## Podocan (PODN), Sus scrofa

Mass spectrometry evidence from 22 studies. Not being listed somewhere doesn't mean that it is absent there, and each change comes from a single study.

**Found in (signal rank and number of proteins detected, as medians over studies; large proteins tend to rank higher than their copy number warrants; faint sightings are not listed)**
liver	#95 of 3700 (2 studies, 73 to 120)
kidney	#300 of 3300 (1 study)
endometrium	#530 of 5100 (1 study)
jejunum	#290 of 1300 (1 study)
pancreas	#660 of 6000 (1 study)
lung	#470 of 2800 (2 studies, 160 to 770)
glomerulus	#390 of 1400 (1 study)
heart left ventricle	#730 of 3500 (1 study)
granulosa cells	#1000 of 3700 (2 studies, 750 to 1200)
lung	#1300 of 6100 (1 study)
artery	#790 of 2100 (1 study)
jejunum (Sus scrofa domesticus with Porcine epidemic diarrhea virus)	#630 of 1300 (1 study)
anterior pituitary cells	#1500 of 6400 (1 study)
peripheral blood mononuclear cells	#1100 of 2800 (1 study)
cerebral cortex	#1400 of 4600 (1 study)
skeletal muscle	#1300 of 3000 (1 study)
caudate nucleus	#1900 of 5100 (1 study)
longissimus dorsi muscle	#2000 of 5100 (1 study)
breast	#1400 of 2200 (1 study)
heart	#1500 of 2400 (1 study)

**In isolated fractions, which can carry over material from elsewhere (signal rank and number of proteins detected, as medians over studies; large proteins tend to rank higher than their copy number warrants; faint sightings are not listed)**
kidney, cytosol	#130 of 1600 (1 study)
liver, cytosol	#120 of 1300 (1 study)
liver, microsomes	#270 of 1800 (1 study)
liver, microsomes	#340 of 1600 (1 study)

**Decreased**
jejunum of 7-day-old piglets | PEDV infection vs uninfected control | 3.1-fold (n=7)